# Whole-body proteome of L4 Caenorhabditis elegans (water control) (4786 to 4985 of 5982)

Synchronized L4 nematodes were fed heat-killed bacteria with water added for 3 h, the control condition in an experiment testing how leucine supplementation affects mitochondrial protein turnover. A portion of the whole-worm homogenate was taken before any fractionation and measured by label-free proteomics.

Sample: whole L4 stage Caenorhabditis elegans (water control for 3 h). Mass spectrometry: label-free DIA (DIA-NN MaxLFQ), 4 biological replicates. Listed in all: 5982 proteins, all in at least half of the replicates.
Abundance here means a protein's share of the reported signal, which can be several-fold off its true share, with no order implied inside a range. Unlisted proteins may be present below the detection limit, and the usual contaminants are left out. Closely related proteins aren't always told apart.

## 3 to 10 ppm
akt-2 (Serine/threonine-protein kinase akt-2); aph-2 (Nicastrin); B0303.14 (Uncharacterized protein B0303.14); B0303.4 (Uncharacterized protein B0303.4); BE0003N10.2; C01A2.5 (Replication termination factor 2); C01B10.10; C01F6.1 (VWFA domain-containing protein); C04G6.4; C06H5.7 (G_PROTEIN_RECEP_F1_2 domain-containing protein); C07E3.10; C08B6.3a (Glycosyltransferase family 92 protein); C10C5.3 (N-acyl-aliphatic-L-amino acid amidohydrolase); C10C6.5 (ABC transporter domain-containing protein); C16A11.2a (Coiled-coil domain-containing protein 93); C18B12.6; C18D11.2 (ACB domain-containing protein); C23H4.7 (Carboxylic ester hydrolase).
C25G4.3a; C25H3.11a (Ricin B-type lectin domain-containing protein); C30B5.6b; C31H2.1a (Rab-GAP TBC domain-containing protein); C34D4.4 (Uncharacterized Golgi apparatus membrane protein-like protein C34D4.4); C40D2.2; C43E11.8 (Exocyst complex component 7); C46H11.11a; C47B2.8; C50B8.6; C52A11.4a; C52B9.4; C52D10.3b (DUF4140 domain-containing protein); ced-1 (Cell death abnormality protein 1); cel-1 (mRNA-capping enzyme); cfap-20 (Cilia- and flagella-associated protein 20); D1069.3b; D2021.4a.
daf-1 (Cell surface receptor daf-1); dapk-1 (Death-associated protein kinase dapk-1); dhhc-4 (Zinc finger DHHC domain-containing protein 4); E01B7.2; F01F1.1a (SAC3_GANP domain-containing protein); F01G10.10; F02C12.1; F08A8.7 (FTH domain-containing protein); F09F7.6; F10D7.5a (NHR domain-containing protein); F13E9.13 (Uncharacterized protein F13E9.13, mitochondrial); F14B4.2a (Phosphotransferase); F14F9.4; F15A4.11; F15D4.1; F15E6.6; F17C11.4a; F19F10.12 (Beta-Casp domain-containing protein).
F22B5.4; F28B3.4g (DMAP1-binding domain-containing protein); F28C1.2c (Regulator of G-protein signaling egl-10); F32H5.1 (Pept_C1 domain-containing protein); F33A8.7; F35C8.2 (Protein kinase domain-containing protein); F35C8.5 (Cholesterol 25-hydroxylase-like protein); F36D4.3a (Dilute domain-containing protein); F41E6.12; F41H10.4; F42A6.9; F42A9.5 (Cytochrome P450 family); F42F12.3 (3-oxo-5-alpha-steroid 4-dehydrogenase); F42G9.9a (Microtubule-associated protein); F43H9.1a; F45E12.2a (B-related factor 1); F46B3.5; F46B6.3a (Smg4_UPF3 domain-containing protein).
F46B6.4 (Hflx-type G domain-containing protein); F46H6.2a (Diacylglycerol kinase); F53C11.5a; F53F4.14 (Replication stress response regulator SDE2); F54B8.4a; F54D8.6; F54G2.1a; F55A4.8a (MFS domain-containing protein); F56A6.1a (Piwi-like protein); gkow-1 (G-patch domain and KOW motifs-containing protein homolog 1); gldi-3 (Germ layers disorganized gldi-3); grk-2 (G protein-coupled receptor kinase 2); gsp-4/gsp-3 (Serine/threonine-protein phosphatase PP1-delta); H04J21.3a (Gamma-tubulin complex component); H17B01.2; homt-1 (Alpha N-terminal protein methyltransferase 1); hpl-1 (Chromobox protein homolog hpl-1); ikke-1 (Inhibitor of nuclear factor kappa-B kinase epsilon subunit homolog 1).
ipla-2 (Intracellular phospholipase A2); K01F9.2; K04F10.7; K08E3.6; K09F5.6a; K10D11.5 (CUB_2 domain-containing protein); K10H10.1 (MFS domain-containing protein); kbrl-1 (NF-kappa-B inhibitor-interacting Ras-like protein); kup-1 (Protein kup-1); lin-2 (Protein lin-2); lit-1 (Serine/threonine kinase NLK); lsy-2 (Zinc finger protein lsy-2); lys-5 (Lysozyme-like protein 5); M01G5.1; M03D4.1a (Kinesin-like protein); M18.3 (Asparagine synthetase domain-containing protein); mcd-1 (Modifier of cell death); mdt-19 (Mediator of RNA polymerase II transcription subunit 19).
mdt-20 (Mediator of RNA polymerase II transcription subunit 20); mdt-6 (Mediator of RNA polymerase II transcription subunit 6); mnp-1 (Matrix non-peptidase homolog 1); mtm-3 (Phosphatidylinositol-3,5-bisphosphate 3-phosphatase MTMR3); mutd-1 (Biogenesis of lysosome-related organelles complex 1 subunit 5); mxt-1 (Eukaryotic translation initiation factor 4E-binding protein Mextli homolog); ndx-2 (Putative nudix hydrolase 2); nemp-1 (Nuclear envelope integral membrane protein); nep-11 (Neprilysin-11); noca-1 (Non-centrosomal microtubule array protein 1); nra-1 (Nicotinic receptor-associated protein 1); pde-2 (Probable 3',5'-cyclic phosphodiesterase pde-2); pigv-1 (GPI mannosyltransferase pigv-1); pir-1 (RNA/RNP complex-1-interacting phosphatase homolog); R03H10.2; R05F9.1b (BTB domain-containing protein); R11E3.7a; R12B2.2.
rad-50 (DNA repair protein rad-50); rbg-2 (Rab3 GTPase-activating protein regulatory subunit); rme-6 (Receptor-mediated endocytosis protein 6); sec-3 (Exocyst complex component 1); sig-7 (Peptidyl-prolyl cis-trans isomerase sig-7); smc-5 (Structural maintenance of chromosomes protein 5); sop-3 (Mediator of RNA polymerase II transcription subunit 1.1); sor-3 (Sop-2-related protein 3); spr-5 (Lysine-specific histone demethylase 1); sqv-3 (Xylosylprotein 4-beta-galactosyltransferase); srdf-3 (Polyprenal reductase); sto-4 (Stomatin-4); sup-17 (Disintegrin and metalloproteinase domain-containing protein 10 homolog); T04A8.16 (Calpain catalytic domain-containing protein); T06A4.1b (Peptidase_M14 domain-containing protein); T09B4.2; T09E8.2; T12G3.1a.
T12G3.7; T16G12.6 (Xpo1 domain-containing protein); T19A6.1a; T19C3.9; T19D2.2 (TYR_PHOSPHATASE_2 domain-containing protein); T20H4.1a (Major sperm protein); T21D12.12; T22C1.3; T23C6.4; T23F2.13; T23F4.2a; tdpt-1 (5'-tyrosyl-DNA phosphodiesterase); tmem-135 (Transmembrane protein 135 homolog); ttm-1 (Zinc transporter ttm-1); ulp-1 (Sentrin-specific protease); vps-11 (Vacuolar protein sorting-associated protein 11 homolog); vps-54 (Vacuolar protein sorting-associated protein 54); W03A5.6a.
W04A4.5; W04B5.5 (Protein kinase domain-containing protein); W04E12.7; W06B11.4a; W09B6.4a; wrn-1 (ATP-dependent helicase wrn-1); wrt-6 (Warthog protein 6); Y105E8A.8; Y111B2A.2 (COX6C domain-containing protein); Y18D10A.3 (NAD(P)H-hydrate epimerase); Y37H2A.1a; Y38A10A.2; Y39A3CL.1a; Y46G5A.1a (Rab-GAP TBC domain-containing protein); Y47G6A.23a (FSA_C domain-containing protein); Y48A5A.2 (ULP_PROTEASE domain-containing protein); Y49A3A.1; Y51F10.10a (UBA domain-containing protein).
Y52B11A.3a (Cytochrome-b5 reductase); Y54G11A.17; Y55B1AR.2a; Y55F3AM.10 (AB hydrolase-1 domain-containing protein); Y56A3A.31a; Y62E10A.20; Y66D12A.13 (MFS domain-containing protein); Y67D2.5 (N-acetyltransferase 9-like protein); Y69A2AR.21; Y71H2AM.24 (C-CAP\/cofactor C-like domain-containing protein); Y75B7AL.3; Y75B8A.25; Y92H12A.2a (E3 ubiquitin-protein ligase); ZC155.7 (t-SNARE coiled-coil homology domain-containing protein); ZC328.4 (BUB1 N-terminal domain-containing protein); ZC373.5 (Probable methylthioribulose-1-phosphate dehydratase); ZK1248.10; ZK512.7 (Uncharacterized protein ZK512.7).
ZK524.4 (Protein kinase domain-containing protein); ZK652.10 (ApaG domain-containing protein).